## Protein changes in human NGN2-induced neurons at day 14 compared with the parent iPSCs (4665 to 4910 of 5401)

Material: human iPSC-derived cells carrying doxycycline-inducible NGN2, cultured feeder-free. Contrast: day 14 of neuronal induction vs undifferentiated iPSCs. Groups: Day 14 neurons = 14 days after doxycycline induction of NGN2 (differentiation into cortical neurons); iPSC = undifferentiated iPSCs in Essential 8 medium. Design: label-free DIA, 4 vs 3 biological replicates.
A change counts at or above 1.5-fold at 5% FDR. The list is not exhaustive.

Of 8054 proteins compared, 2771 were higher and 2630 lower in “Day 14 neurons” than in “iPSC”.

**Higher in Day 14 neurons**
LEMD2 (LEM domain-containing protein 2): 1.7-fold; YKT6 (Synaptobrevin homolog YKT6): 1.7-fold; FARP1 (FERM, ARHGEF and pleckstrin domain-containing protein 1): 1.7-fold; CIRBP (Cold-inducible RNA-binding protein): 1.7-fold; NDST1 (Bifunctional heparan sulfate N-deacetylase/N-sulfotransferase 1): 1.7-fold; ZNF14 (Zinc finger protein 14): 1.7-fold; RCOR3 (REST corepressor 3): 1.7-fold; CLSTN1 (Calsyntenin-1): 1.7-fold; SNX6 (Sorting nexin-6): 1.7-fold; DVL3 (Segment polarity protein dishevelled homolog DVL-3): 1.7-fold; PLCD3 (1-phosphatidylinositol 4,5-bisphosphate phosphodiesterase delta-3): 1.7-fold; RAC1 (Ras-related C3 botulinum toxin substrate 1): 1.7-fold; LIMK1 (LIM domain kinase 1): 1.7-fold.
VPS54 (Vacuolar protein sorting-associated protein 54): 1.7-fold; PCTP (Phosphatidylcholine transfer protein): 1.7-fold; CYC1 (Cytochrome c1, heme protein, mitochondrial): 1.7-fold; GPAT4 (Glycerol-3-phosphate acyltransferase 4): 1.7-fold; BRMS1L (Breast cancer metastasis-suppressor 1-like protein): 1.7-fold; DCAF5 (DDB1- and CUL4-associated factor 5): 1.7-fold; PPP1R2 (Protein phosphatase inhibitor 2): 1.7-fold; MAPK1 (Mitogen-activated protein kinase 1): 1.7-fold; GLUD1 (Glutamate dehydrogenase 1, mitochondrial): 1.7-fold; HEG1 (Protein HEG homolog 1): 1.7-fold; DYNC2LI1 (Cytoplasmic dynein 2 light intermediate chain 1): 1.7-fold; DTD1 (D-aminoacyl-tRNA deacylase 1): 1.7-fold; PURA (Transcriptional activator protein Pur-alpha): 1.7-fold.
GAPVD1 (GTPase-activating protein and VPS9 domain-containing protein 1): 1.7-fold; GARS1 (Glycine--tRNA ligase): 1.7-fold; OGDH (2-oxoglutarate dehydrogenase complex component E1): 1.7-fold; VPS51 (Vacuolar protein sorting-associated protein 51 homolog): 1.7-fold; HADHA (Trifunctional enzyme subunit alpha, mitochondrial): 1.7-fold; RCBTB2 (RCC1 and BTB domain-containing protein 2): 1.7-fold; DOLPP1 (Dolichyldiphosphatase 1): 1.7-fold; IDH3B (Isocitrate dehydrogenase [NAD] subunit beta, mitochondrial): 1.7-fold; TOP2B (DNA topoisomerase 2-beta): 1.7-fold; BMP2K (BMP-2-inducible protein kinase): 1.7-fold; TBC1D2B (TBC1 domain family member 2B): 1.7-fold; MAP2K7 (Dual specificity mitogen-activated protein kinase kinase 7): 1.7-fold; PCGF3 (Polycomb group RING finger protein 3): 1.7-fold.
RABEP2 (Rab GTPase-binding effector protein 2): 1.7-fold; PLEKHA8 (Pleckstrin homology domain-containing family A member 8): 1.7-fold; GSTK1 (Glutathione S-transferase kappa 1): 1.7-fold; GPX1 (Glutathione peroxidase 1): 1.7-fold; CNTNAP2 (Contactin-associated protein-like 2): 1.7-fold; NCSTN (Nicastrin): 1.7-fold; FIGN (Fidgetin): 1.7-fold; ESYT2 (Extended synaptotagmin-2): 1.7-fold; SRRM1 (Serine/arginine repetitive matrix protein 1): 1.7-fold; FBXO9 (F-box only protein 9): 1.7-fold; MON2 (Protein MON2 homolog): 1.7-fold; MARCKSL1 (MARCKS-related protein): 1.7-fold; SDCBP (Syntenin-1): 1.7-fold.
COPS4 (COP9 signalosome complex subunit 4): 1.7-fold; PCBD1 (Pterin-4-alpha-carbinolamine dehydratase): 1.7-fold; RAP1A (Ras-related protein Rap-1A): 1.7-fold; MTMR9 (Myotubularin-related protein 9): 1.7-fold; TMEM205 (Transmembrane protein 205): 1.7-fold; MGST3 (Glutathione S-transferase 3, mitochondrial): 1.7-fold; WASHC3 (WASH complex subunit 3): 1.7-fold; VPS4A (Vacuolar protein sorting-associated protein 4A): 1.7-fold; SIK3 (Serine/threonine-protein kinase SIK3): 1.7-fold; GOPC (Golgi-associated PDZ and coiled-coil motif-containing protein): 1.7-fold; LZTR1 (Leucine-zipper-like transcriptional regulator 1): 1.7-fold; COL6A1 (Collagen alpha-1(VI) chain): 1.7-fold; CISD2 (CDGSH iron-sulfur domain-containing protein 2): 1.7-fold.
SLC25A1 (Tricarboxylate transport protein, mitochondrial): 1.7-fold; AP3M1 (AP-3 complex subunit mu-1): 1.7-fold; ECSIT (Evolutionarily conserved signaling intermediate in Toll pathway, mitochondrial): 1.7-fold; FCSK (L-fucose kinase): 1.7-fold; TMX1 (Thioredoxin-related transmembrane protein 1): 1.7-fold; ATG4B (Cysteine protease ATG4B): 1.7-fold; PPP3R1 (Calcineurin subunit B type 1): 1.7-fold; SEC31A (Protein transport protein Sec31A): 1.7-fold; GATD3 (Glutamine amidotransferase-like class 1 domain-containing protein 3, mitochondrial): 1.7-fold; SDF2 (Stromal cell-derived factor 2): 1.7-fold; RAD9A (Cell cycle checkpoint control protein RAD9A): 1.7-fold; FIBP (Acidic fibroblast growth factor intracellular-binding protein): 1.7-fold; MAN1A2 (Mannosyl-oligosaccharide 1,2-alpha-mannosidase IB): 1.7-fold.
VMA21 (Vacuolar ATPase assembly integral membrane protein VMA21): 1.7-fold; PREP (Prolyl endopeptidase): 1.7-fold; KLHL13 (Kelch-like protein 13): 1.7-fold; ADD1 (Alpha-adducin): 1.7-fold; TMEM97 (Sigma intracellular receptor 2): 1.7-fold; NPRL3 (GATOR1 complex protein NPRL3): 1.7-fold; RALGAPA2 (Ral GTPase-activating protein subunit alpha-2): 1.7-fold; NDN (Necdin): 1.7-fold; UBQLN2 (Ubiquilin-2): 1.7-fold; SNX3 (Sorting nexin-3): 1.7-fold; NDUFAF3 (NADH dehydrogenase [ubiquinone] 1 alpha subcomplex assembly factor 3): 1.7-fold; MPV17 (Mitochondrial inner membrane protein Mpv17): 1.7-fold; SNAPIN (SNARE-associated protein Snapin): 1.7-fold.
SDHA (Succinate dehydrogenase [ubiquinone] flavoprotein subunit, mitochondrial): 1.7-fold; COMMD1 (COMM domain-containing protein 1): 1.7-fold; ATRX (Transcriptional regulator ATRX): 1.7-fold; CFAP20 (Cilia- and flagella-associated protein 20): 1.7-fold; OSGEPL1 (tRNA N6-adenosine threonylcarbamoyltransferase, mitochondrial): 1.7-fold; SPNS1 (Protein spinster homolog 1): 1.7-fold; STAT6 (Signal transducer and activator of transcription 6): 1.7-fold; CLASP1 (CLIP-associating protein 1): 1.7-fold; QDPR (Dihydropteridine reductase): 1.7-fold; TMEM104 (Transmembrane protein 104): 1.7-fold; VPS25 (Vacuolar protein-sorting-associated protein 25): 1.7-fold; SLC17A5 (Sialin): 1.7-fold; TRAPPC2/TRAPPC2B (Trafficking protein particle complex subunit 2): 1.7-fold.
ARPC5 (Actin-related protein 2/3 complex subunit 5): 1.7-fold; CHUK (Inhibitor of nuclear factor kappa-B kinase subunit alpha): 1.7-fold; IGF2BP3 (Insulin-like growth factor 2 mRNA-binding protein 3): 1.7-fold; TAMM41 (Phosphatidate cytidylyltransferase, mitochondrial): 1.7-fold; TMED2 (Transmembrane emp24 domain-containing protein 2): 1.7-fold; RELA (Transcription factor p65): 1.7-fold; MBTPS2 (Membrane-bound transcription factor site-2 protease): 1.7-fold; GOT1 (Aspartate aminotransferase, cytoplasmic): 1.7-fold; MLST8 (Target of rapamycin complex subunit LST8): 1.7-fold; ZFP37 (Zinc finger protein 37 homolog): 1.7-fold; HDHD5 (Haloacid dehalogenase-like hydrolase domain-containing 5): 1.7-fold; TRAPPC8 (Trafficking protein particle complex subunit 8): 1.7-fold; ARFGEF2 (Brefeldin A-inhibited guanine nucleotide-exchange protein 2): 1.7-fold.
NUMBL (Numb-like protein): 1.7-fold; ZNF250 (Zinc finger protein 250): 1.7-fold; MTPN (Myotrophin): 1.7-fold; UQCRB (Cytochrome b-c1 complex subunit 7): 1.7-fold; POMK (Protein O-mannose kinase): 1.7-fold; FBXO3 (F-box only protein 3): 1.7-fold.

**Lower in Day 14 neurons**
BET1 (BET1 homolog): 1.7-fold; IL17RD (Interleukin-17 receptor D): 1.7-fold; SNX33 (Sorting nexin-33): 1.7-fold; RPS4X (Small ribosomal subunit protein eS4, X isoform): 1.7-fold; RPL23 (Large ribosomal subunit protein uL14): 1.7-fold; RBM22 (Pre-mRNA-splicing factor RBM22): 1.7-fold; ZNF516 (Zinc finger protein 516): 1.7-fold; DENND4C (DENN domain-containing protein 4C): 1.7-fold; ABCF2 (ATP-binding cassette sub-family F member 2): 1.7-fold; EFR3A (Protein EFR3 homolog A): 1.7-fold; GTF2I (General transcription factor II-I): 1.7-fold; ABCF1 (ATP-binding cassette sub-family F member 1): 1.7-fold; PUS1 (Pseudouridylate synthase 1 homolog): 1.7-fold; SF3A2 (Splicing factor 3A subunit 2): 1.7-fold; PGGT1B (Geranylgeranyl transferase type-1 subunit beta): 1.7-fold.
NUP54 (Nucleoporin p54): 1.7-fold; CNOT4 (CCR4-NOT transcription complex subunit 4): 1.7-fold; RPS11 (Small ribosomal subunit protein uS17): 1.7-fold; TRIM26 (Tripartite motif-containing protein 26): 1.7-fold; DCAF1 (DDB1- and CUL4-associated factor 1): 1.7-fold; RBM4 (RNA-binding protein 4): 1.7-fold; LIMD2 (LIM domain-containing protein 2): 1.7-fold; NMD3 (60S ribosomal export protein NMD3): 1.7-fold; SNRPD3 (Small nuclear ribonucleoprotein Sm D3): 1.7-fold; EIF1AY (Eukaryotic translation initiation factor 1A, Y-chromosomal): 1.7-fold; TSSC4 (U5 small nuclear ribonucleoprotein TSSC4): 1.7-fold; KCT2 (Keratinocyte-associated transmembrane protein 2): 1.7-fold; ASCC1 (Activating signal cointegrator 1 complex subunit 1): 1.7-fold; SLC2A3 (Solute carrier family 2, facilitated glucose transporter member 3): 1.7-fold; ARHGAP17 (Rho GTPase-activating protein 17): 1.7-fold.
ZNF532 (Zinc finger protein 532): 1.7-fold; HNRNPDL (Heterogeneous nuclear ribonucleoprotein D-like): 1.7-fold; CMSS1 (Protein CMSS1): 1.7-fold; OTUD6B (Deubiquitinase OTUD6B): 1.7-fold; ZNF775 (Zinc finger protein 775): 1.7-fold; DNAJB12 (DnaJ homolog subfamily B member 12): 1.7-fold; CALU (Calumenin): 1.7-fold; GCA (Grancalcin): 1.7-fold; ZNF318 (Zinc finger protein 318): 1.7-fold; THOC6 (THO complex subunit 6): 1.7-fold; NUMB (Protein numb homolog): 1.7-fold; CNNM3 (Metal transporter CNNM3): 1.7-fold; R3HDM1 (R3H domain-containing protein 1): 1.7-fold; SETD3 (Actin-histidine N-methyltransferase): 1.7-fold; MTMR10 (Myotubularin-related protein 10): 1.7-fold.
GEMIN4 (Gem-associated protein 4): 1.7-fold; SLFN14 (Protein SLFN14): 1.7-fold; NSUN6 (tRNA (cytosine(72)-C(5))-methyltransferase NSUN6): 1.7-fold; ZNHIT3 (Zinc finger HIT domain-containing protein 3): 1.7-fold; RRAS2 (Ras-related protein R-Ras2): 1.7-fold; KDM8 (Bifunctional peptidase and arginyl-hydroxylase JMJD5): 1.7-fold; CA14 (Carbonic anhydrase 14): 1.7-fold; RPP30 (Ribonuclease P protein subunit p30): 1.7-fold; DOCK1 (Dedicator of cytokinesis protein 1): 1.7-fold; BANP (Protein BANP): 1.7-fold; SUDS3 (Sin3 histone deacetylase corepressor complex component SDS3): 1.7-fold; SPATS2 (Spermatogenesis-associated serine-rich protein 2): 1.7-fold; PPP4R3A (Serine/threonine-protein phosphatase 4 regulatory subunit 3A): 1.7-fold; METTL1 (tRNA (guanine-N(7)-)-methyltransferase): 1.7-fold; DDX5 (Probable ATP-dependent RNA helicase DDX5): 1.7-fold.
ACTN4 (Alpha-actinin-4): 1.7-fold; CCDC43 (Coiled-coil domain-containing protein 43): 1.7-fold; ANXA1 (Annexin A1): 1.7-fold; UBXN7 (UBX domain-containing protein 7): 1.7-fold; KANSL3 (KAT8 regulatory NSL complex subunit 3): 1.7-fold; ING1 (Inhibitor of growth protein 1): 1.7-fold; RPL18 (Large ribosomal subunit protein eL18): 1.7-fold; ARHGAP26 (Rho GTPase-activating protein 26): 1.7-fold; USP19 (Ubiquitin carboxyl-terminal hydrolase 19): 1.6-fold; SUOX (Sulfite oxidase, mitochondrial): 1.6-fold; PRCC (Proline-rich protein PRCC): 1.6-fold; TAF9 (Transcription initiation factor TFIID subunit 9): 1.6-fold; FUBP1 (Far upstream element-binding protein 1): 1.6-fold; SELENOS (Selenoprotein S): 1.6-fold; TMX2 (Thioredoxin-related transmembrane protein 2): 1.6-fold.
PPIH (Peptidyl-prolyl cis-trans isomerase H): 1.6-fold; PTK2 (Focal adhesion kinase 1): 1.6-fold; TBC1D1 (TBC1 domain family member 1): 1.6-fold; EIF2S3 (Eukaryotic translation initiation factor 2 subunit 3): 1.6-fold; DDX24 (ATP-dependent RNA helicase DDX24): 1.6-fold; ATAD3B (ATPase family AAA domain-containing protein 3B): 1.6-fold; TPT1 (Translationally-controlled tumor protein): 1.6-fold; CAPN1 (Calpain-1 catalytic subunit): 1.6-fold; ZNF280D (Zinc finger protein 280D): 1.6-fold; PRPF4 (U4/U6 small nuclear ribonucleoprotein Prp4): 1.6-fold; CIAO2A (Cytosolic iron-sulfur assembly component 2A): 1.6-fold; HDDC3 (Guanosine-3',5'-bis(diphosphate) 3'-pyrophosphohydrolase MESH1): 1.6-fold; ORC5 (Origin recognition complex subunit 5): 1.6-fold; TWNK (Twinkle mtDNA helicase): 1.6-fold; THOC2 (THO complex subunit 2): 1.6-fold.
LSM8 (U6 snRNA-associated Sm-like protein LSm8): 1.6-fold; ANAPC10 (Anaphase-promoting complex subunit 10): 1.6-fold; CA8 (Carbonic anhydrase-related protein): 1.6-fold; SNRPF (Small nuclear ribonucleoprotein F): 1.6-fold; REEP4 (Receptor expression-enhancing protein 4): 1.6-fold; HDGF (Hepatoma-derived growth factor): 1.6-fold; TARDBP (TAR DNA-binding protein 43): 1.6-fold; IRF2BP2 (Interferon regulatory factor 2-binding protein 2): 1.6-fold; PAN2 (PAN2-PAN3 deadenylation complex catalytic subunit PAN2): 1.6-fold; ERVK3-1 (Endogenous retrovirus group K3 member 1): 1.6-fold; POP7 (Ribonuclease P protein subunit p20): 1.6-fold; AK6 (Adenylate kinase isoenzyme 6): 1.6-fold; H1-6 (Histone H1t): 1.6-fold; ANKRD11 (Ankyrin repeat domain-containing protein 11): 1.6-fold; MGAT2 (Alpha-1,6-mannosyl-glycoprotein 2-beta-N-acetylglucosaminyltransferase): 1.6-fold.
RTTN (Rotatin): 1.6-fold; POLR2J/POLR2J3 (DNA-directed RNA polymerase II subunit RPB11-a): 1.6-fold; HUS1 (Checkpoint protein HUS1): 1.6-fold; RBM5 (RNA-binding protein 5): 1.6-fold; RPL24 (Large ribosomal subunit protein eL24): 1.6-fold; CABIN1 (Calcineurin-binding protein cabin-1): 1.6-fold; SH3GL1 (Endophilin-A2): 1.6-fold; ZC3H8 (Zinc finger CCCH domain-containing protein 8): 1.6-fold; NQO1 (NAD(P)H dehydrogenase [quinone] 1): 1.6-fold; OVCA2 (Esterase OVCA2): 1.6-fold; POLR2K (DNA-directed RNA polymerases I, II, and III subunit RPABC4): 1.6-fold; SHANK2 (SH3 and multiple ankyrin repeat domains protein 2): 1.6-fold; NENF (Neudesin): 1.6-fold; RPL11 (Large ribosomal subunit protein uL5): 1.6-fold; DCUN1D5 (DCN1-like protein 5): 1.6-fold.
DDX46 (Probable ATP-dependent RNA helicase DDX46): 1.6-fold; GSKIP (GSK3B-interacting protein): 1.6-fold; UNC119 (Protein unc-119 homolog A): 1.6-fold.